# Proteins co-purifying with N-terminally PTP-tagged TelAP3 from Trypanosoma brucei bloodstream forms

TelAP3 (genes Tb927.9.3930/Tb927.9.4000) is a candidate telomere-associated protein of Trypanosoma brucei. Here the PTP tag was fused to its N-terminus in bloodstream-form cells, and the tagged protein was captured on IgG beads. The control was cells expressing the PTP tag alone. Placing a tag at one end of a protein can change how it folds or binds partners, so results can differ from a tag at the other end.

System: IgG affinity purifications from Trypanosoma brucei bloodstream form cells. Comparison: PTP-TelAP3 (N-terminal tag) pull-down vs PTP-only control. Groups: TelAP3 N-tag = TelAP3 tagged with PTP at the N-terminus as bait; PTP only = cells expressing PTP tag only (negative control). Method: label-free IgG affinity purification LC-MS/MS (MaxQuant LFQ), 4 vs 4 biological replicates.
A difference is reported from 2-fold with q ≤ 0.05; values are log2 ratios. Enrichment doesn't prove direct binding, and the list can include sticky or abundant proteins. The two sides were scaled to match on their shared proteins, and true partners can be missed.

Of 121 proteins tested, 2 were enriched.

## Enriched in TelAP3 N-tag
Tb927.11.15140 (hypothetical protein, conserved): +2.4.

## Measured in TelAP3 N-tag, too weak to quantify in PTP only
Tb927.9.4000 (unspecified product): 4/4 replicates.

The bait (Tb927.9.4000) is detected only in the tagged purifications. The most enriched partner is the eta subunit of the TCP-1 chaperonin, which often binds newly made or incompletely folded proteins; this may reflect folding of the tagged construct rather than a telomeric role.